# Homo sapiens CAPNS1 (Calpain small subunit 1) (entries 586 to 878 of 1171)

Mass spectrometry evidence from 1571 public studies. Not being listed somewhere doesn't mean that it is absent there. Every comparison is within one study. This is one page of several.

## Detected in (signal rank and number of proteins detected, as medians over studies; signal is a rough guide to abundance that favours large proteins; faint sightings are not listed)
MUTZ-3 cells [rank 950 of 4200 (1 study)]
U1 cells (Homo sapiens with Human immunodeficiency virus 1) [rank 1200 of 6400 (1 study)]
endometrial stromal cells [rank 530 of 1300 (1 study)]
451Lu cells [rank 930 of 4000 (1 study)]
amygdala [rank 610 of 1700 (1 study)]
OCI-AML5 cells [rank 1100 of 5900 (1 study)]
JeKo-1 cells [rank 1100 of 5500 (1 study)]
glioblastoma stem cells [rank 870 of 3400 (1 study)]
Ewing sarcoma xenograft tumors (Homo sapiens with Mus musculus) [rank 1100 of 5600 (1 study)]
iPSC-derived cardiomyocyte differentiation culture [rank 990 of 4400 (1 study)]
perirhinal cortex [rank 1100 of 4900 (1 study)]
skull [rank 970 of 4200 (2 studies, 500 to 1500)]
blastocyst [rank 1100 of 5800 (1 study)]
SNU-C5 cells [rank 1400 of 8000 (1 study)]
H460 cells [rank 1000 of 4800 (2 studies, 760 to 1300)]
T-REx-293 cells [rank 1300 of 7100 (2 studies, 1200 to 1400)]
293T cells (Homo sapiens with Severe acute respiratory syndrome coronavirus 2) [rank 1300 of 7600 (1 study)]
lymph node perfusate [rank 590 of 1500 (1 study)]
skull bone marrow [rank 1000 of 4300 (1 study)]
iPSC-derived skeletal muscle cells [rank 520 of 1200 (1 study)]
white matter [rank 780 of 2600 (5 studies, 680 to 1000)]
breast lobules [rank 460 of 900 (1 study)]
EOL-1 cells [rank 1200 of 5900 (1 study)]
carotid artery [rank 720 of 2200 (1 study)]
HEL92.1.7 cells [rank 1200 of 5800 (1 study)]
LNCaP cells [rank 1100 of 5000 (8 studies, middle half 1000 to 1300)]
DKFZ-BT66 cells [rank 1200 of 5700 (1 study)]
pluripotent stem cell-derived neurons [rank 990 of 4100 (1 study)]
NCH82 cells [rank 790 of 2600 (1 study)]
lymphoblastoid cells [rank 930 of 3600 (2 studies, 670 to 1200)]
medulla oblongata [rank 840 of 2900 (1 study)]
inner annulus fibrosus [rank 480 of 970 (1 study)]
SeAx cells [rank 920 of 3500 (1 study)]
gastric tumor stroma [rank 610 of 1500 (1 study)]
SW480 and SW620 cells [rank 940 of 3700 (1 study)]
Flp-In 293 cells [rank 1400 of 7700 (1 study)]
prostate cancer cells [rank 1300 of 7100 (3 studies, 750 to 2100)]
hepatocytes [rank 930 of 3500 (7 studies, 770 to 1400)]
Burkitt lymphoma tumor [rank 1100 of 4900 (1 study)]
HAP1 cells [rank 1300 of 7000 (11 studies, middle half 1100 to 2100)]
MO3.13 cells [rank 800 of 2600 (2 studies, 740 to 850)]
LNCaP AI cells [rank 1300 of 6700 (1 study)]
skin tumor [rank 1300 of 6500 (1 study)]
epidermal keratinocytes [rank 800 of 2600 (2 studies, 210 to 1400)]
thymus [rank 880 of 3100 (1 study)]
nucleus pulposus [rank 460 of 830 (1 study)]
NT2 cells [rank 1200 of 6100 (2 studies, 1100 to 1400)]
frontal cortex [rank 960 of 3700 (5 studies, 580 to 1100)]
HSC-6 cells [rank 910 of 3200 (1 study)]
cerebral organoids [rank 1200 of 6100 (7 studies, 740 to 3200)]
A2780 cells [rank 1200 of 6100 (4 studies, 820 to 1800)]
Mono-Mac-6 cells [rank 1200 of 6000 (1 study)]
Hs 578T cells [rank 1200 of 5600 (2 studies, 1000 to 1400)]
KCNR cells [rank 1500 of 8700 (1 study)]
terminal ileum [rank 620 of 1500 (1 study)]
MEG-01 cells [rank 1400 of 7300 (2 studies, 880 to 1900)]
glioblastoma tumor [rank 900 of 3100 (1 study)]
IGROV1 cells [rank 1200 of 5200 (1 study)]
HMy2.C1R cells [rank 1400 of 7700 (1 study)]
H1792 cells [rank 870 of 2900 (1 study)]
osteoblasts [rank 1400 of 7100 (1 study)]
outer annulus fibrosus [rank 630 of 1500 (1 study)]
iPSC-derived neurons [rank 1300 of 6600 (3 studies, 1100 to 4300)]
ovarian carcinoma [rank 1100 of 4400 (1 study)]
stem cell-derived cerebral organoids [rank 1200 of 5600 (1 study)]
pheochromocytoma cells [rank 990 of 3600 (1 study)]
muscle-tendon tissue [rank 900 of 3000 (1 study)]
small intestine epithelium [rank 490 of 890 (1 study)]
SU-DIPGXIII cells [rank 840 of 2600 (1 study)]
iPSC-derived midbrain progenitor cells [rank 1300 of 6700 (1 study)]
pelvis bone marrow [rank 1200 of 5500 (1 study)]
pancreatic stroma [rank 740 of 2000 (1 study)]
DAOY cells [rank 1300 of 5900 (2 studies, 990 to 1600)]
Hs68 cells [rank 560 of 1200 (1 study)]
iPS cells [rank 1000 of 3800 (4 studies, 680 to 1300)]
OVSAHO cells [rank 1200 of 5000 (1 study)]
T47D cells [rank 1100 of 4300 (8 studies, middle half 740 to 1100)]
medulla-derived Silk-Ovarioids [rank 400 of 580 (1 study)]
cardiac microtissue [rank 960 of 3300 (1 study)]
HEK293 cells [rank 1200 of 5400 (49 studies, middle half 900 to 1700)]
MM6 cells [rank 1300 of 5900 (1 study)]
distal colon [rank 670 of 1600 (1 study)]
U937 cells [rank 1200 of 5400 (6 studies, 1100 to 2500)]
pancreatic β-like cell spheroids [rank 820 of 2400 (1 study)]
hippocampus [rank 1100 of 4100 (4 studies, 780 to 1300)]
spleen [rank 960 of 3200 (1 study)]
H4 neuroglioma cells [rank 1000 of 3500 (1 study)]
ACH-3P cells [rank 860 of 2600 (1 study)]
proximal colon [rank 670 of 1600 (1 study)]
Huh7 cells [rank 1400 of 6900 (13 studies, middle half 840 to 1800)]
occipital cortex [rank 1100 of 3800 (1 study)]
induced pluripotent stem cells [rank 1500 of 7200 (19 studies, middle half 1100 to 2400)]
OMM2.5 cells [rank 990 of 3400 (1 study)]
breast cell lines [rank 840 of 2300 (1 study)]
brain organoids (Homo sapiens with Oropouche virus) [rank 1300 of 5200 (1 study)]
olfactory mucosa [rank 1000 of 3300 (1 study)]
Purkinje cells [rank 1000 of 3400 (1 study)]
bladder cancer cell lines [rank 1200 of 4900 (1 study)]
myocardium [rank 930 of 2800 (1 study)]
epidermis of skin equivalent [rank 1100 of 3700 (1 study)]
cancer cell lines [rank 1500 of 6900 (2 studies, 870 to 2000)]
HEK293T cells [rank 1300 of 5400 (41 studies, middle half 1100 to 1700)]
3D bone model [rank 1000 of 3300 (1 study)]
neuroblastoma cells [rank 840 of 2300 (2 studies, 340 to 1300)]
SW1710 cells [rank 880 of 2500 (1 study)]
cerebral cortex [rank 1300 of 5500 (5 studies, 870 to 1500)]
SIG-M5 cells [rank 1400 of 5800 (1 study)]
HK-2 cells [rank 1200 of 4600 (2 studies, 820 to 1600)]
A673 cells [rank 1400 of 5900 (2 studies, 1100 to 1700)]
BxPC-3 cells [rank 1000 of 3300 (3 studies, 320 to 1000)]
prostate tumor xenograft [rank 690 of 1500 (1 study)]
PANC-1 and stellate cell co-culture [rank 840 of 2200 (1 study)]
HMC3 cells [rank 1600 of 8100 (2 studies, 1000 to 2200)]
neural stem cell spheroids [rank 930 of 2600 (1 study)]
C-28/I2 cells [rank 1100 of 3800 (1 study)]
primary hepatocytes [rank 1300 of 4900 (3 studies, 1000 to 1700)]
liver spheroids [rank 1400 of 5900 (1 study)]
induced neurons [rank 1400 of 5900 (5 studies, 1200 to 1600)]
intervertebral disc (Homo sapiens with Mycobacterium tuberculosis) [rank 690 of 1400 (1 study)]
HepG2 cells [rank 1400 of 6000 (20 studies, middle half 1100 to 2000)]
Expi293F cells [rank 1100 of 3400 (1 study)]
gastric tumor tissue immune cells [rank 750 of 1600 (1 study)]
MNT-1 cells [rank 1400 of 5800 (2 studies, 710 to 2100)]
PL-21 cells [rank 1400 of 5700 (1 study)]
22Rv1 cells [rank 1300 of 5100 (8 studies, middle half 1200 to 1700)]
H9 embryonic stem cells [rank 1300 of 4600 (1 study)]
T-ALL cells [rank 1600 of 7500 (1 study)]
liver microtissues [rank 680 of 1300 (1 study)]
SGBS preadipocytes [rank 960 of 2600 (1 study)]
KG-1 cells [rank 1500 of 6000 (1 study)]
oocytes [rank 820 of 1900 (1 study)]
NCI-H23 cells [rank 1400 of 5400 (2 studies, 1200 to 1600)]
Jurkat cells [rank 1500 of 6300 (16 studies, middle half 960 to 1800)]
iPSC-derived dopaminergic neurons [rank 1800 of 8800 (1 study)]
dentate gyrus [rank 1300 of 4900 (1 study)]
gingival crevicular fluid (Homo sapiens with microbial community) [rank 940 of 2500 (1 study)]
ovarian clear cell carcinoma cells [rank 1500 of 6100 (1 study)]
mammary epithelial and breast cancer cell lines [rank 1300 of 4300 (1 study)]
SUIT-2.028 cells [rank 800 of 1700 (1 study)]
Caco-2 cells (Homo sapiens with Severe acute respiratory syndrome coronavirus 2) [rank 1400 of 5100 (4 studies, 920 to 1500)]
AC16 cells (Homo sapiens with Severe acute respiratory syndrome coronavirus 2) [rank 1300 of 4400 (1 study)]
Panc 10.05 cells [rank 1400 of 5500 (1 study)]
differentiated SH-SY5Y cells [rank 710 of 1300 (1 study)]
UMRC-2 cells [rank 960 of 2400 (1 study)]
dermal interstitial fluid [rank 700 of 1300 (1 study)]
WM-266-4 cells [rank 970 of 2500 (1 study)]
urothelial tumor cells [rank 1200 of 3700 (1 study)]
tumor [rank 1500 of 6200 (1 study)]
VM-Cub-1 cells [rank 960 of 2400 (1 study)]
Ewing sarcoma cells [rank 1700 of 7300 (1 study)]
heart [rank 1000 of 2800 (5 studies, 330 to 1400)]
UPMD2 cells [rank 1100 of 3200 (1 study)]
iPSC-derived cardioids [rank 1300 of 4600 (1 study)]
NALM-6 cells [rank 1800 of 8100 (1 study)]
sperm [rank 1100 of 3300 (8 studies, middle half 930 to 1300)]
Huh7 cells (Homo sapiens with Zika virus) [rank 850 of 1800 (1 study)]
cerebellar cortex [rank 770 of 1500 (1 study)]
GSC456 glioblastoma stem cells [rank 1700 of 7000 (1 study)]
SW1990 cells [rank 1700 of 7000 (1 study)]
HBLAK cells [rank 990 of 2400 (1 study)]
RH36 cells [rank 1300 of 4300 (1 study)]
cortical organoids [rank 1400 of 4900 (4 studies, 1200 to 2600)]
SK-N-BE(2)-C cells [rank 1400 of 4700 (1 study)]
92-1 cells [rank 1100 of 2900 (1 study)]
SCC-25 cells [rank 1200 of 3300 (1 study)]
HepAD38 cells [rank 1400 of 4400 (1 study)]
metastatic pancreatic ductal adenocarcinoma tumor [rank 1700 of 7000 (1 study)]
parietal cortex [rank 1300 of 3700 (1 study)]
PeTa cells [rank 1300 of 3700 (1 study)]
iPSC-derived retinal pigment epithelium [rank 1800 of 7600 (1 study)]
SK-N-BE(2) cells [rank 1700 of 6600 (2 studies, 1400 to 2000)]
synovial membrane [rank 1800 of 7000 (1 study)]
HCC38 cells [rank 660 of 960 (1 study)]
COR-L24 cells [rank 2000 of 8500 (1 study)]
293T cells [rank 1600 of 5400 (2 studies, 1300 to 1800)]
iPSC-derived cardiac cells [rank 1800 of 6800 (1 study)]
Huh7 cells (Homo sapiens with Severe acute respiratory syndrome coronavirus 2) [rank 1600 of 5900 (2 studies, 1500 to 1800)]
prefrontal cortex [rank 890 of 1600 (3 studies, 840 to 2600)]
induced hepatocytes [rank 1700 of 5900 (1 study)]
KMS-34 cells [rank 1500 of 4700 (1 study)]
LS174T cells [rank 1500 of 4700 (2 studies, 590 to 2400)]
BeWo b30 cells [rank 1400 of 4000 (1 study)]
RPMI-8226 cells [rank 1700 of 6200 (2 studies, 1700 to 1800)]
OV231 cells [rank 1900 of 7200 (1 study)]
SD-1 cells [rank 1700 of 5700 (1 study)]
NB1 cells [rank 2100 of 8300 (2 studies, 1500 to 2600)]
HK-2 cells (Homo sapiens with Severe acute respiratory syndrome coronavirus 2) [rank 1500 of 4300 (1 study)]
MKL-1 cells (Homo sapiens with Merkel cell polyomavirus) [rank 1400 of 3900 (1 study)]
UPMM2 cells [rank 1200 of 3000 (1 study)]
LM2 cells [rank 2000 of 7400 (1 study)]
NBL-S cells [rank 1400 of 3900 (1 study)]
NUGC-4 cells [rank 1100 of 2300 (1 study)]
urothelial tumoroids [rank 1400 of 3800 (1 study)]
Huh7 cells (Homo sapiens with Poliovirus) [rank 980 of 1800 (1 study)]
786-O cells [rank 930 of 1600 (1 study)]
giant cell tumor of bone cells [rank 1900 of 7000 (1 study)]
SF188 cells [rank 1200 of 2800 (1 study)]
KBM-7 cells [rank 2000 of 7500 (1 study)]
SNU-423 cells [rank 1900 of 6600 (1 study)]
retina [rank 1500 of 4100 (2 studies, 1100 to 1900)]
PLB-985 cells [rank 1800 of 5900 (1 study)]
SK-N-SH cells (Homo sapiens with Severe acute respiratory syndrome coronavirus 2) [rank 1600 of 4600 (1 study)]
MKN45 cells [rank 1200 of 2400 (1 study)]
BPH1 cells [rank 940 of 1600 (1 study)]
melanoma tumor [rank 1200 of 2700 (1 study)]
UPMM3 cells [rank 1400 of 3200 (1 study)]
cortical neurons [rank 1100 of 2200 (1 study)]
SiHa cells (Homo sapiens with Human papillomavirus type 16) [rank 1500 of 3900 (1 study)]
dorsolateral prefrontal cortex [rank 1300 of 2800 (1 study)]
naive pluripotent stem cells [rank 1600 of 4300 (1 study)]
SK-MEL-239 cells [rank 1700 of 4700 (1 study)]
Ishikawa cells [rank 1800 of 5400 (2 studies, 460 to 3100)]
SupT1 cells [rank 1200 of 2300 (1 study)]
fibroblasts (Homo sapiens with Human betaherpesvirus 5) [rank 2000 of 6900 (1 study)]
glioma stem cells [rank 2100 of 7000 (3 studies, 360 to 2300)]
Huh7 cells (Homo sapiens with Dengue virus) [rank 1100 of 1800 (1 study)]
OCI cells [rank 1400 of 2900 (1 study)]
intracellular in epithelial cells (Pseudomonas aeruginosa with Homo sapiens) [rank 1600 of 4200 (1 study)]
iPSC-derived neural stem cells [rank 980 of 1500 (1 study)]
urine [rank 1200 of 2300 (4 studies, 960 to 1800)]
MOLT-4 cells [rank 1900 of 5600 (2 studies, 1700 to 2100)]
HL-60 cells [rank 1900 of 5700 (3 studies, 1600 to 2400)]
NCM460 cells [rank 940 of 1300 (1 study)]
Ramos cells [rank 1700 of 4500 (5 studies, 1200 to 2100)]
HD-MB03 cells [rank 1700 of 4300 (2 studies, 810 to 2600)]
KYSE-270 cells [rank 2300 of 8300 (1 study)]
cultured breast cell line [rank 2200 of 6900 (1 study)]
diffuse intrinsic pontine glioma cells [rank 1300 of 2600 (1 study)]
1BR3-hTERT cells [rank 2200 of 7400 (1 study)]
OMM2.3 cells [rank 1500 of 3300 (1 study)]
drain fluid [rank 1000 of 1500 (1 study)]
temporal lobe [rank 1600 of 3800 (1 study)]
Kasumi-1 cells [rank 1800 of 4500 (3 studies, 1200 to 2700)]
gastric tumor tissue [rank 1000 of 1500 (1 study)]
BE(2)-C cells [rank 2000 of 5400 (2 studies, 1900 to 2100)]
iPSC-derived neural stem cells (Homo sapiens with Zika virus) [rank 1000 of 1500 (1 study)]
RC-K8 cells [rank 2400 of 7800 (1 study)]
low-grade serous ovarian cancer cells [rank 1600 of 3400 (1 study)]
SK-N-BE(2) cells (Homo sapiens with Human alphaherpesvirus 3) [rank 2000 of 5600 (1 study)]
iPSC-derived neural cells [rank 2500 of 8300 (1 study)]
CHP-212 cells [rank 1200 of 1900 (1 study)]
motor cortex [rank 1500 of 3000 (1 study)]
mesangial cells [rank 2300 of 6800 (1 study)]
frontal lobe [rank 1500 of 3000 (1 study)]
midbrain organoids [rank 2200 of 6300 (1 study)]
prostate tumor orthograft (Homo sapiens with Mus musculus) [rank 1500 of 3000 (1 study)]
embryonic stem cells [rank 2400 of 7200 (5 studies, 900 to 3600)]
surgical drain fluid [rank 1200 of 1700 (1 study)]
iPSC-derived cortical neurons [rank 2100 of 5500 (2 studies, 1200 to 3000)]
proximal tubular epithelial cells [rank 2300 of 6400 (1 study)]
Hep3B2.1-7 cells [rank 2400 of 6600 (1 study)]
PC-3 and PC-3M cells [rank 1500 of 2600 (1 study)]
NCI-H929 cells [rank 2700 of 8500 (1 study)]
vertebra bone marrow [rank 2200 of 5400 (1 study)]
testis [rank 2300 of 5700 (1 study)]
differentiated neural progenitor cells [rank 2300 of 5900 (1 study)]
brainstem organoids [rank 1700 of 3000 (1 study)]
pleura [rank 2300 of 5500 (1 study)]
RD cells (Homo sapiens with Enterovirus A71) [rank 1600 of 2600 (1 study)]
C1R cells [rank 1500 of 2200 (1 study)]
Flp-In T-REx 293 cells [rank 3000 of 8300 (1 study)]
kidney tubules [rank 2300 of 5000 (1 study)]
neural stem cells [rank 3000 of 8400 (2 studies, 600 to 5400)]
osteosarcoma cells [rank 2800 of 7100 (1 study)]
TIG-3 cells [rank 2700 of 6700 (1 study)]
OCI-Ly1 cells [rank 2900 of 7900 (1 study)]
embryoid bodies [rank 2800 of 7200 (1 study)]
MEL202 R625G-DEG cells [rank 3100 of 7900 (1 study)]
MD55A3 cells [rank 3100 of 7700 (1 study)]
JJN-3 cells [rank 3300 of 8400 (1 study)]
THP-1 macrophages (Homo sapiens with Vaccinia virus) [rank 3100 of 7200 (1 study)]
iPSC-derived neuronal cells [rank 3200 of 7600 (1 study)]
N/TERT-1 keratinocytes [rank 3300 of 6900 (1 study)]
Huh7 cells (Homo sapiens with SARS coronavirus) [rank 3200 of 6500 (1 study)]
trophectoderm-like cells [rank 3800 of 8600 (1 study)]
K029A cells [rank 3300 of 6600 (1 study)]
Huh7 cells (Homo sapiens with MERS coronavirus) [rank 3600 of 6900 (1 study)]
VL-17A cells [rank 3500 of 6100 (1 study)]
D283 Med cells [rank 6000 of 9600 (1 study)]

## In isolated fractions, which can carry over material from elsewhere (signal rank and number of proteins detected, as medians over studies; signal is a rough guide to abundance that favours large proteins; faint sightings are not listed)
foreskin fibroblasts, cytoplasm [rank 130 of 5900 (1 study)]
engineered vascular tissue, soluble extract [rank 170 of 8100 (1 study)]
lung, soluble fraction [rank 120 of 2300 (1 study)]
16HBE14o- cells, extracellular vesicles [rank 95 of 1200 (1 study)]
DOK cells, migrasomes [rank 130 of 2300 (1 study)]
pancreatic cancer cell lines, cell surface [rank 170 of 3600 (1 study)]
MDA-MB-231 cells, cytosol [rank 190 of 4200 (1 study)]
blood serum, peptide fraction [rank 38 of 140 (1 study)]
BEAS-2B cells, cytoplasm [rank 210 of 3800 (1 study)]
cardiac progenitor cells, extracellular vesicles [rank 130 of 880 (1 study)]
umbilical vein endothelial cells, mitochondria (Homo sapiens with Acinetobacter baumannii) [rank 240 of 2600 (1 study)]
fibroblasts, cytosol (Homo sapiens with Murine respirovirus) [rank 370 of 5900 (1 study)]
fibroblasts, cytosol [rank 380 of 6100 (1 study)]
IMR-90 cells, insoluble fraction [rank 410 of 7300 (1 study)]